## Neurospora crassa rpt-5, Regulatory particle, ATPase-like-5 protein

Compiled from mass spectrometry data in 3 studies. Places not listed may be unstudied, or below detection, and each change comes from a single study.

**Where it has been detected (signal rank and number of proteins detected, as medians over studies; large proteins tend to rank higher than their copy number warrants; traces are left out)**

- conidia  no. 380 of 3600 (1 study)
- mycelium  no. 410 of 3600 (1 study)
- cultured cells  no. 440 of 3200 (2 studies, 410 to 470)